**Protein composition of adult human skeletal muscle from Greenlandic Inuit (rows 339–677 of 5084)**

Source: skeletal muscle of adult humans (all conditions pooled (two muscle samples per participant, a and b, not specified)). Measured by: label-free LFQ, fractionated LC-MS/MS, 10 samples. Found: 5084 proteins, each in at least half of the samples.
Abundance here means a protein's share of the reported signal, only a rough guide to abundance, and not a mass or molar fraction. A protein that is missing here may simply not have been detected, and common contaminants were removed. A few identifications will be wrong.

rank,gene,accession,name,amount (ppm),detected_in
339,ECH1,Q13011,"Delta(3,5)-Delta(2,4)-dienoyl-CoA isomerase, mitochondrial",300,10/10
340,ACYP2,P14621,Acylphosphatase-2,300,10/10
341,NDUFS4,O43181,"NADH dehydrogenase [ubiquinone] iron-sulfur protein 4, mitochondrial",300,10/10
342,HSP90AB1,P08238,Heat shock protein HSP 90-beta,300,10/10
343,ACTA2,P62736,"Actin, aortic smooth muscle",290,10/10
344,SYNM,O15061,Synemin,290,10/10
345,SNF8,Q96H20,Vacuolar-sorting protein SNF8,290,10/10
346,PGM2L1,Q6PCE3,"Glucose 1,6-bisphosphate synthase",290,10/10
347,CYP27A1,Q02318,"Sterol 26-hydroxylase, mitochondrial",290,10/10
348,IGHG2,P01859,Immunoglobulin heavy constant gamma 2,290,10/10
349,BAZ1B,Q9UIG0,Tyrosine-protein kinase BAZ1B,290,9/10
350,GSTP1,P09211,Glutathione S-transferase P,290,10/10
351,UQCRFS1,P47985,"Cytochrome b-c1 complex subunit Rieske, mitochondrial",290,10/10
352,HSPD1,P10809,"60 kDa heat shock protein, mitochondrial",290,10/10
353,ADSS1,Q8N142,Adenylosuccinate synthetase isozyme 1,280,10/10
354,CRAMP1,Q96RY5,Protein cramped-like,280,10/10
355,PHB2,Q99623,Prohibitin-2,280,10/10
356,ACADM,P11310,"Medium-chain specific acyl-CoA dehydrogenase, mitochondrial",280,10/10
357,SURF1,Q15526,Surfeit locus protein 1,280,10/10
358,DMD,P11532,Dystrophin,280,10/10
359,SYNE1,Q8NF91,Nesprin-1,280,10/10
360,COL6A3,P12111,Collagen alpha-3(VI) chain,270,10/10
361,LAMB1,P07942,Laminin subunit beta-1,270,10/10
362,OSBP,P22059,Oxysterol-binding protein 1,270,10/10
363,SLC4A1AP,Q9BWU0,Kanadaptin,270,10/10
364,OGDH,Q02218,2-oxoglutarate dehydrogenase complex component E1,270,10/10
365,PRPS1,P60891,Ribose-phosphate pyrophosphokinase 1,270,10/10
366,DLAT,P10515,"Dihydrolipoyllysine-residue acetyltransferase component of pyruvate dehydrogenase complex, mitochondrial",270,10/10
367,DLST,P36957,"Dihydrolipoyllysine-residue succinyltransferase component of 2-oxoglutarate dehydrogenase complex, mitochondrial",270,10/10
368,CYFIP1,Q7L576,Cytoplasmic FMR1-interacting protein 1,270,10/10
369,ARMC8,Q8IUR7,Armadillo repeat-containing protein 8,270,10/10
370,SDHA,P31040,"Succinate dehydrogenase [ubiquinone] flavoprotein subunit, mitochondrial",270,10/10
371,CC2D1A,Q6P1N0,Coiled-coil and C2 domain-containing protein 1A,260,10/10
372,SUCLG1,P53597,"Succinate--CoA ligase [ADP/GDP-forming] subunit alpha, mitochondrial",260,10/10
373,PFN1,P07737,Profilin-1,260,10/10
374,SOX11,P35716,Transcription factor SOX-11,260,10/10
375,RFC4,P35249,Replication factor C subunit 4,260,10/10
376,RPS3,P23396,Small ribosomal subunit protein uS3,260,10/10
377,EPB41L3,Q9Y2J2,Band 4.1-like protein 3,260,10/10
378,EEA1,Q15075,Early endosome antigen 1,260,10/10
379,AARS1,P49588,"Alanine--tRNA ligase, cytoplasmic",260,10/10
380,AAMDC,Q9H7C9,Mth938 domain-containing protein,260,10/10
381,CAPZB,P47756,F-actin-capping protein subunit beta,260,10/10
382,IBA57,Q5T440,"Iron-sulfur cluster assembly factor IBA57, mitochondrial",260,10/10
383,CCT8,P50990,T-complex protein 1 subunit theta,250,10/10
384,CMBL,Q96DG6,Carboxymethylenebutenolidase homolog,250,10/10
385,SYNE2,Q8WXH0,Nesprin-2,250,10/10
386,OLA1,Q9NTK5,Obg-like ATPase 1,250,10/10
387,SMG6,Q86US8,Telomerase-binding protein EST1A,250,10/10
388,VAPB,O95292,Vesicle-associated membrane protein-associated protein B/C,250,10/10
389,MYL6,P60660,Myosin light polypeptide 6,250,10/10
390,USP13,Q92995,Ubiquitin carboxyl-terminal hydrolase 13,250,10/10
391,NDUFA9,Q16795,"NADH dehydrogenase [ubiquinone] 1 alpha subcomplex subunit 9, mitochondrial",240,10/10
392,TCP1,P17987,T-complex protein 1 subunit alpha,240,10/10
393,EEF2,P13639,Elongation factor 2,240,10/10
394,MYOZ2,Q9NPC6,Myozenin-2,240,10/10
395,GDI2,P50395,Rab GDP dissociation inhibitor beta,240,10/10
396,TRIOBP,Q9H2D6,TRIO and F-actin-binding protein,240,10/10
397,APOO,Q9BUR5,MICOS complex subunit MIC26,240,10/10
398,IGKC,P01834,Immunoglobulin kappa constant,240,10/10
399,LMCD1,Q9NZU5,LIM and cysteine-rich domains protein 1,240,10/10
400,NDUFA12,Q9UI09,NADH dehydrogenase [ubiquinone] 1 alpha subcomplex subunit 12,240,10/10
401,MYL6B,P14649,Myosin light chain 6B,230,10/10
402,NACA,E9PAV3,"Nascent polypeptide-associated complex subunit alpha, muscle-specific form",230,10/10
403,COL3A1,P02461,Collagen alpha-1(III) chain,230,10/10
404,ACSL1,P33121,Long-chain-fatty-acid--CoA ligase 1,230,10/10
405,ATRX,P46100,Transcriptional regulator ATRX,230,10/10
406,CDC42EP1,Q00587,Cdc42 effector protein 1,230,8/10
407,EML4,Q9HC35,Echinoderm microtubule-associated protein-like 4,230,10/10
408,NPEPPS,P55786,Puromycin-sensitive aminopeptidase,230,10/10
409,ANTXR1,Q9H6X2,Anthrax toxin receptor 1,230,10/10
410,PRDX3,P30048,"Thioredoxin-dependent peroxide reductase, mitochondrial",230,10/10
411,TTC9,Q92623,Tetratricopeptide repeat protein 9A,230,10/10
412,TMOD4,Q9NZQ9,Tropomodulin-4,230,10/10
413,MYH7B,A7E2Y1,Myosin-7B,230,10/10
414,COL6A2,P12110,Collagen alpha-2(VI) chain,230,10/10
415,DECR1,Q16698,"2,4-dienoyl-CoA reductase [(3E)-enoyl-CoA-producing], mitochondrial",230,10/10
416,CKB,P12277,Creatine kinase B-type,230,10/10
417,UBR4,Q5T4S7,E3 ubiquitin-protein ligase UBR4,230,10/10
418,TTBK1,Q5TCY1,Tau-tubulin kinase 1,230,10/10
419,ALDH9A1,P49189,4-trimethylaminobutyraldehyde dehydrogenase,230,10/10
420,IDH3G,P51553,"Isocitrate dehydrogenase [NAD] subunit gamma, mitochondrial",230,10/10
421,MYO1F,O00160,Unconventional myosin-If,220,10/10
422,DLD,P09622,"Dihydrolipoyl dehydrogenase, mitochondrial",220,10/10
423,RASGRF1,Q13972,Ras-specific guanine nucleotide-releasing factor 1,220,8/10
424,PLEKHG2,Q9H7P9,Pleckstrin homology domain-containing family G member 2,220,10/10
425,FRY,Q5TBA9,Protein furry homolog,220,10/10
426,NDUFS2,O75306,"NADH dehydrogenase [ubiquinone] iron-sulfur protein 2, mitochondrial",220,10/10
427,COL22A1,Q8NFW1,Collagen alpha-1(XXII) chain,220,10/10
428,HEATR1,Q9H583,HEAT repeat-containing protein 1,220,10/10
429,TUFM,P49411,"Elongation factor Tu, mitochondrial",220,10/10
430,SERPINA1,P01009,Alpha-1-antitrypsin,220,10/10
431,EIF4A2,Q14240,Eukaryotic initiation factor 4A-II,220,10/10
432,PSMB8,P28062,Proteasome subunit beta type-8,220,8/10
433,UBFD1,O14562,Ubiquitin domain-containing protein UBFD1,220,8/10
434,H1-5,P16401,Histone H1.5,220,10/10
435,HSPB8,Q9UJY1,Heat shock protein beta-8,210,10/10
436,MT-ATP6,P00846,ATP synthase F(0) complex subunit a,210,9/10
437,ASPN,Q9BXN1,Asporin,210,10/10
438,VCP,P55072,Transitional endoplasmic reticulum ATPase,210,10/10
439,PRKACA,P17612,cAMP-dependent protein kinase catalytic subunit alpha,210,10/10
440,HRC,P23327,Sarcoplasmic reticulum histidine-rich calcium-binding protein,210,10/10
441,NDUFS3,O75489,"NADH dehydrogenase [ubiquinone] iron-sulfur protein 3, mitochondrial",210,10/10
442,NME9,Q86XW9,Thioredoxin domain-containing protein 6,210,9/10
443,ETFA,P13804,"Electron transfer flavoprotein subunit alpha, mitochondrial",210,10/10
444,AKAP7,Q9P0M2,A-kinase anchor protein 7 isoform gamma,210,10/10
445,LAMA2,P24043,Laminin subunit alpha-2,210,10/10
446,ATP1A2,P50993,Sodium/potassium-transporting ATPase subunit alpha-2,210,10/10
447,TCOF1,Q13428,Treacle protein,210,10/10
448,ZSWIM4,Q9H7M6,Zinc finger SWIM domain-containing protein 4,210,10/10
449,CRYBG3,Q68DQ2,Very large A-kinase anchor protein,210,10/10
450,LMNA,P02545,Prelamin-A/C,210,10/10
451,PCCB,P05166,"Propionyl-CoA carboxylase beta chain, mitochondrial",210,10/10
452,FHL3,Q13643,Four and a half LIM domains protein 3,210,10/10
453,COL16A1,Q07092,Collagen alpha-1(XVI) chain,200,10/10
454,CA1,P00915,Carbonic anhydrase 1,200,10/10
455,NCKAP5L,Q9HCH0,Nck-associated protein 5-like,200,10/10
456,LARS2,Q15031,"Leucine--tRNA ligase, mitochondrial",200,10/10
457,MAPRE2,Q15555,Microtubule-associated protein RP/EB family member 2,200,10/10
458,PTMA,H7C2N1,Prothymosin alpha,200,10/10
459,PZP,P20742,Pregnancy zone protein,200,10/10
460,GSN,P06396,Gelsolin,200,10/10
461,HMGN3,A0A087WZE9,High mobility group nucleosome-binding domain-containing protein 3,200,10/10
462,HMGCS2,P54868,"Hydroxymethylglutaryl-CoA synthase, mitochondrial",200,10/10
463,KEAP1,K7EMY1,Kelch like ECH associated protein 1,200,10/10
464,AIFM2,Q9BRQ8,Ferroptosis suppressor protein 1,200,10/10
465,PLS3,P13797,Plastin-3,200,10/10
466,KLHL40,Q2TBA0,Kelch-like protein 40,200,10/10
467,EIF5A,P63241,Eukaryotic translation initiation factor 5A-1,200,10/10
468,CAVIN1,Q6NZI2,Caveolae-associated protein 1,200,10/10
469,WDR1,O75083,WD repeat-containing protein 1,200,10/10
470,POR,P16435,NADPH--cytochrome P450 reductase,200,10/10
471,ALYREF,Q86V81,THO complex subunit 4,190,10/10
472,SMC1A,Q14683,Structural maintenance of chromosomes protein 1A,190,10/10
473,ACAA2,P42765,"3-ketoacyl-CoA thiolase, mitochondrial",190,10/10
474,METTL26,Q96S19,Methyltransferase-like 26,190,10/10
475,PSMD8,P48556,26S proteasome non-ATPase regulatory subunit 8,190,10/10
476,CAP2,P40123,Adenylyl cyclase-associated protein 2,190,10/10
477,ABCC3,O15438,ATP-binding cassette sub-family C member 3,190,10/10
478,SUCLA2,Q9P2R7,"Succinate--CoA ligase [ADP-forming] subunit beta, mitochondrial",190,10/10
479,EIF4G3,O43432,Eukaryotic translation initiation factor 4 gamma 3,190,10/10
480,CHCHD3,Q9NX63,MICOS complex subunit MIC19,190,10/10
481,SRCAP,Q6ZRS2,Helicase SRCAP,190,10/10
482,HSPA9,P38646,"Stress-70 protein, mitochondrial",190,10/10
483,BAG2,O95816,BAG family molecular chaperone regulator 2,190,10/10
484,KPNB1,Q14974,Importin subunit beta-1,190,10/10
485,HSPA1L,P34931,Heat shock 70 kDa protein 1-like,190,10/10
486,CYB5R3,P00387,NADH-cytochrome b5 reductase 3,190,10/10
487,CA2,P00918,Carbonic anhydrase 2,190,10/10
488,NDUFA11,Q86Y39,NADH dehydrogenase [ubiquinone] 1 alpha subcomplex subunit 11,190,10/10
489,PPM1B,O75688,Protein phosphatase 1B,190,10/10
490,PHB1,P35232,Prohibitin 1,190,10/10
491,OTUD4,Q01804,OTU domain-containing protein 4,180,10/10
492,SAMSN1,Q9NSI8,SAM domain-containing protein SAMSN-1,180,10/10
493,IGLC3/IGLC2/IGLC6,P0DOY3,Immunoglobulin lambda constant 3,180,10/10
494,DACT1,Q9NYF0,Dapper homolog 1,180,10/10
495,TRMT1,Q9NXH9,tRNA (guanine(26)-N(2))-dimethyltransferase,180,10/10
496,SLC25A13,Q9UJS0,"Electrogenic aspartate/glutamate antiporter SLC25A13, mitochondrial",180,10/10
497,CYFIP2,Q96F07,Cytoplasmic FMR1-interacting protein 2,180,10/10
498,ST6GALNAC1,Q9NSC7,"Alpha-N-acetylgalactosaminide alpha-2,6-sialyltransferase 1",180,10/10
499,SLFN5,Q08AF3,Schlafen family member 5,180,10/10
500,COL1A2,P08123,Collagen alpha-2(I) chain,180,10/10
501,FASN,P49327,Fatty acid synthase,180,10/10
502,HP,P00738,Haptoglobin,180,10/10
503,POLRMT,O00411,"DNA-directed RNA polymerase, mitochondrial",180,10/10
504,PCBP1,Q15365,Poly(rC)-binding protein 1,180,10/10
505,CDC5L,Q99459,Cell division cycle 5-like protein,180,10/10
506,MKI67,P46013,Proliferation marker protein Ki-67,180,10/10
507,MYH9,P35579,Myosin-9,180,10/10
508,DCN,P07585,Decorin,180,10/10
509,HAGH,Q16775,"Hydroxyacylglutathione hydrolase, mitochondrial",180,10/10
510,ALDH4A1,P30038,"Delta-1-pyrroline-5-carboxylate dehydrogenase, mitochondrial",180,10/10
511,CAV1,Q03135,Caveolin-1,180,10/10
512,DNAJA1,P31689,DnaJ homolog subfamily A member 1,180,10/10
513,GPT,P24298,Alanine aminotransferase 1,170,10/10
514,GPX1,P07203,Glutathione peroxidase 1,170,10/10
515,CLPTM1,O96005,Putative lipid scramblase CLPTM1,170,10/10
516,SVIL,O95425,Supervillin,170,10/10
517,GLUD1,P00367,"Glutamate dehydrogenase 1, mitochondrial",170,10/10
518,CHDH,Q8NE62,"Choline dehydrogenase, mitochondrial",170,10/10
519,ADSL,P30566,Adenylosuccinate lyase,170,10/10
520,COQ9,O75208,"Ubiquinone biosynthesis protein COQ9, mitochondrial",170,10/10
521,LAMC1,P11047,Laminin subunit gamma-1,170,10/10
522,RNH1,P13489,Ribonuclease inhibitor,170,10/10
523,KIF3C,O14782,Kinesin-like protein KIF3C,170,10/10
524,NRAP,Q86VF7,Nebulin-related-anchoring protein,170,10/10
525,OBSL1,O75147,Obscurin-like protein 1,170,10/10
526,MACROD1,Q9BQ69,ADP-ribose glycohydrolase MACROD1,170,10/10
527,EXOC3L2,Q2M3D2,Exocyst complex component 3-like protein 2,170,10/10
528,ADHFE1,Q8IWW8,"Hydroxyacid-oxoacid transhydrogenase, mitochondrial",170,10/10
529,SECISBP2L,Q93073,Selenocysteine insertion sequence-binding protein 2-like,170,10/10
530,EEF1G,P26641,Elongation factor 1-gamma,170,10/10
531,PPA2,Q9H2U2,"Inorganic pyrophosphatase 2, mitochondrial",170,10/10
532,PSMD11,O00231,26S proteasome non-ATPase regulatory subunit 11,170,10/10
533,PREP,P48147,Prolyl endopeptidase,170,10/10
534,ADPRHL1,A0A0U1RQK4,ADP-ribosylhydrolase like 1,160,10/10
535,ERC1,Q8IUD2,ELKS/Rab6-interacting/CAST family member 1,160,10/10
536,NRDC,O43847,Nardilysin,160,10/10
537,CACNA1S,Q13698,Voltage-dependent L-type calcium channel subunit alpha-1S,160,10/10
538,SHROOM3,Q8TF72,Protein Shroom3,160,10/10
539,ACAD9,Q9H845,"Complex I assembly factor ACAD9, mitochondrial",160,10/10
540,PRKAR1A,P10644,cAMP-dependent protein kinase type I-alpha regulatory subunit,160,10/10
541,TNRC18,O15417,Trinucleotide repeat-containing gene 18 protein,160,10/10
542,TMOD1,P28289,Tropomodulin-1,160,10/10
543,PM20D2,Q8IYS1,Xaa-Arg dipeptidase,160,10/10
544,XYLT1,Q86Y38,Xylosyltransferase 1,160,10/10
545,SMTNL1,A8MU46,Smoothelin-like protein 1,160,10/10
546,MT-CYB,P00156,Cytochrome b,160,10/10
547,NDUFS7,O75251,"NADH dehydrogenase [ubiquinone] iron-sulfur protein 7, mitochondrial",160,10/10
548,REEP5,Q00765,Receptor expression-enhancing protein 5,160,10/10
549,RPS3A,P61247,Small ribosomal subunit protein eS1,160,10/10
550,AIFM1,O95831,"Apoptosis-inducing factor 1, mitochondrial",160,10/10
551,PDS5A,Q29RF7,Sister chromatid cohesion protein PDS5 homolog A,160,10/10
552,FTH1,P02794,Ferritin heavy chain,160,10/10
553,ANXA2/ANXA2P2,P07355,Annexin A2,150,10/10
554,PALM2AKAP2,Q9Y2D5,PALM2-AKAP2 fusion protein,150,10/10
555,SH3PXD2A,Q5TCZ1,SH3 and PX domain-containing protein 2A,150,10/10
556,SOD3,P08294,Extracellular superoxide dismutase [Cu-Zn],150,10/10
557,FGG,P02679,Fibrinogen gamma chain,150,10/10
558,PLIN4,Q96Q06,Perilipin-4,150,10/10
559,NCEH1,Q6PIU2,Neutral cholesterol ester hydrolase 1,150,10/10
560,YME1L1,Q96TA2,ATP-dependent zinc metalloprotease YME1L1,150,10/10
561,COL7A1,Q02388,Collagen alpha-1(VII) chain,150,10/10
562,FOXP3,Q9BZS1,Forkhead box protein P3,150,10/10
563,COX6B1,P14854,Cytochrome c oxidase subunit 6B1,150,10/10
564,RBM3,P98179,RNA-binding protein 3,150,10/10
565,HMCN1,Q96RW7,Hemicentin-1,150,10/10
566,KDM6B,O15054,Lysine-specific demethylase 6B,150,10/10
567,ARL6IP5,O75915,PRA1 family protein 3,150,10/10
568,PNPT1,Q8TCS8,"Polyribonucleotide nucleotidyltransferase 1, mitochondrial",150,10/10
569,DCAF5,Q96JK2,DDB1- and CUL4-associated factor 5,150,10/10
570,COL1A1,P02452,Collagen alpha-1(I) chain,150,10/10
571,PALS1,Q8N3R9,Protein PALS1,150,7/10
572,SLTM,Q9NWH9,SAFB-like transcription modulator,140,10/10
573,HHATL,Q9HCP6,Protein-cysteine N-palmitoyltransferase HHAT-like protein,140,10/10
574,ALMS1,Q8TCU4,Centrosome-associated protein ALMS1,140,10/10
575,ESD,P10768,S-formylglutathione hydrolase,140,10/10
576,HSPG2,P98160,Basement membrane-specific heparan sulfate proteoglycan core protein,140,10/10
577,SPECC1L,Q69YQ0,Cytospin-A,140,10/10
578,TRAP1,Q12931,"Heat shock protein 75 kDa, mitochondrial",140,10/10
579,SH3BGR,P55822,SH3 domain-binding glutamic acid-rich protein,140,10/10
580,RIC8A,Q9NPQ8,Chaperone Ric-8A,140,10/10
581,ALDH1A1,P00352,Aldehyde dehydrogenase 1A1,140,10/10
582,SELENBP1,Q13228,Methanethiol oxidase,140,10/10
583,MTX1,Q13505,Metaxin-1,140,10/10
584,PGM5,Q15124,Phosphoglucomutase-like protein 5,140,10/10
585,ARIH1,Q9Y4X5,E3 ubiquitin-protein ligase ARIH1,140,10/10
586,NDUFB11,Q9NX14,"NADH dehydrogenase [ubiquinone] 1 beta subcomplex subunit 11, mitochondrial",140,10/10
587,FUBP1,Q96AE4,Far upstream element-binding protein 1,140,10/10
588,SYNPO2L,Q9H987,Synaptopodin 2-like protein,140,10/10
589,ANXA5,P08758,Annexin A5,140,10/10
590,MIA3,Q5JRA6,Transport and Golgi organization protein 1 homolog,140,10/10
591,HBD,P02042,Hemoglobin subunit delta,140,10/10
592,ADAM15,Q13444,Disintegrin and metalloproteinase domain-containing protein 15,140,10/10
593,HIBADH,P31937,"3-hydroxyisobutyrate dehydrogenase, mitochondrial",140,10/10
594,FKBP1A,P62942,Peptidyl-prolyl cis-trans isomerase FKBP1A,140,10/10
595,NDUFC2/NDUFC2-KCTD14,O95298,NADH dehydrogenase [ubiquinone] 1 subunit C2,140,10/10
596,TSPYL5,Q86VY4,Testis-specific Y-encoded-like protein 5,140,10/10
597,PTBP1,P26599,Polypyrimidine tract-binding protein 1,140,10/10
598,SEPTIN6,Q14141,Septin-6,140,10/10
599,AAAS,Q9NRG9,Aladin,140,10/10
600,GPD1L,Q8N335,Glycerol-3-phosphate dehydrogenase 1-like protein,140,10/10
601,AHCY,P23526,Adenosylhomocysteinase,140,10/10
602,ATP6V1C1,P21283,V-type proton ATPase subunit C 1,140,10/10
603,USP15,Q9Y4E8,Ubiquitin carboxyl-terminal hydrolase 15,140,10/10
604,ALDH1L1,O75891,Cytosolic 10-formyltetrahydrofolate dehydrogenase,130,10/10
605,HNRNPAB,Q99729,Heterogeneous nuclear ribonucleoprotein A/B,130,10/10
606,RPTOR,Q8N122,Regulatory-associated protein of mTOR,130,10/10
607,PDHX,O00330,"Pyruvate dehydrogenase protein X component, mitochondrial",130,10/10
608,PCMT1,P22061,Protein-L-isoaspartate(D-aspartate) O-methyltransferase,130,10/10
609,TTC4,O95801,Tetratricopeptide repeat protein 4,130,10/10
610,LARP1,Q6PKG0,La-related protein 1,130,10/10
611,HINT1,P49773,Adenosine 5'-monophosphoramidase HINT1,130,10/10
612,AHCYL2,Q96HN2,Adenosylhomocysteinase 3,130,10/10
613,SDHB,P21912,"Succinate dehydrogenase [ubiquinone] iron-sulfur subunit, mitochondrial",130,10/10
614,NME2,P22392,Nucleoside diphosphate kinase B,130,10/10
615,GSTO1,P78417,Glutathione S-transferase omega-1,130,10/10
616,DCTN1,Q14203,Dynactin subunit 1,130,10/10
617,PFN2,P35080,Profilin-2,130,10/10
618,PPP1CA,P62136,Serine/threonine-protein phosphatase PP1-alpha catalytic subunit,130,10/10
619,MTIF2,P46199,"Translation initiation factor IF-2, mitochondrial",130,10/10
620,ECI1,P42126,"Enoyl-CoA delta isomerase 1, mitochondrial",130,10/10
621,TUBB,P07437,Tubulin beta chain,130,10/10
622,TCAP,O15273,Telethonin,130,10/10
623,CYB5R4,Q7L1T6,Cytochrome b5 reductase 4,130,10/10
624,LMO7,Q8WWI1,LIM domain only protein 7,130,10/10
625,LANCL1,O43813,Glutathione S-transferase LANCL1,130,10/10
626,VPS13A,Q96RL7,Intermembrane lipid transfer protein VPS13A,130,10/10
627,QDPR,P09417,Dihydropteridine reductase,130,10/10
628,ANXA7,P20073,Annexin A7,130,10/10
629,EHD2,Q9NZN4,EH domain-containing protein 2,130,10/10
630,ARGLU1,Q9NWB6,Arginine and glutamate-rich protein 1,130,10/10
631,DYSF,O75923,Dysferlin,130,10/10
632,SEH1L,Q96EE3,Nucleoporin SEH1,130,10/10
633,HPX,P02790,Hemopexin,130,10/10
634,ABI1,Q8IZP0,Abl interactor 1,130,10/10
635,KIFBP,Q96EK5,KIF-binding protein,130,10/10
636,PCYOX1,Q9UHG3,Prenylcysteine oxidase 1,130,10/10
637,PSMA6,P60900,Proteasome subunit alpha type-6,130,10/10
638,ETHE1,O95571,"Persulfide dioxygenase ETHE1, mitochondrial",120,10/10
639,COL4A1,P02462,Collagen alpha-1(IV) chain,120,10/10
640,SEPTIN9,Q9UHD8,Septin-9,120,10/10
641,ASPH,Q12797,Aspartyl/asparaginyl beta-hydroxylase,120,10/10
642,HSDL2,Q6YN16,Hydroxysteroid dehydrogenase-like protein 2,120,10/10
643,OPA1,O60313,"Dynamin-like GTPase OPA1, mitochondrial",120,10/10
644,EHD1,Q9H4M9,EH domain-containing protein 1,120,10/10
645,DENND4C,Q5VZ89,DENN domain-containing protein 4C,120,10/10
646,IFT172,Q9UG01,Intraflagellar transport protein 172 homolog,120,8/10
647,ARHGEF40,Q8TER5,Rho guanine nucleotide exchange factor 40,120,10/10
648,FBLL1,A6NHQ2,RNA 2'-O-methyltransferase FBLL1,120,10/10
649,DDX54,Q8TDD1,ATP-dependent RNA helicase DDX54,120,10/10
650,GGT7,Q9UJ14,Glutathione hydrolase 7,120,6/10
651,GCN1,Q92616,Stalled ribosome sensor GCN1,120,10/10
652,HUWE1,Q7Z6Z7,E3 ubiquitin-protein ligase HUWE1,120,10/10
653,RHOT1,Q8IXI2,Mitochondrial Rho GTPase 1,120,10/10
654,WASH3P/WASH2P/WASH6P/…,C4AMC7,Putative WAS protein family homolog 3,120,9/10
655,TPPP3,Q9BW30,Tubulin polymerization-promoting protein family member 3,120,10/10
656,ALDH2,P05091,"Aldehyde dehydrogenase, mitochondrial",120,10/10
657,TUBB2A,Q13885,Tubulin beta-2A chain,120,10/10
658,STT3B,Q8TCJ2,Dolichyl-diphosphooligosaccharide--protein glycosyltransferase subunit STT3B,120,10/10
659,CROCC,Q5TZA2,Rootletin,120,10/10
660,ZC3H15,Q8WU90,Zinc finger CCCH domain-containing protein 15,120,10/10
661,PACSIN3,Q9UKS6,Protein kinase C and casein kinase substrate in neurons protein 3,120,10/10
662,COL11A1,P12107,Collagen alpha-1(XI) chain,120,10/10
663,CORO6,Q6QEF8,Coronin-6,120,10/10
664,PSD,A5PKW4,PH and SEC7 domain-containing protein 1,120,10/10
665,BZW1,Q7L1Q6,eIF5-mimic protein 2,120,10/10
666,RAB21,Q9UL25,Ras-related protein Rab-21,120,10/10
667,ARTN,Q5T4W7,Artemin,120,10/10
668,THAP4,Q8WY91,Peroxynitrite isomerase THAP4,120,10/10
669,KCNT1,Q5JUK3,Potassium channel subfamily T member 1,120,10/10
670,DGLUCY,Q7Z3D6,"D-glutamate cyclase, mitochondrial",120,10/10
671,ANK3,Q12955,Ankyrin-3,120,10/10
672,MTMR12,Q9C0I1,Myotubularin-related protein 12,120,10/10
673,AKR1A1,P14550,Aldo-keto reductase family 1 member A1,120,10/10
674,P4HB,P07237,Protein disulfide-isomerase,120,10/10
675,USP7,Q93009,Ubiquitin carboxyl-terminal hydrolase 7,120,10/10
676,S100A1,P23297,Protein S100-A1,120,10/10
677,SUCLG2,Q96I99,"Succinate--CoA ligase [GDP-forming] subunit beta, mitochondrial",120,10/10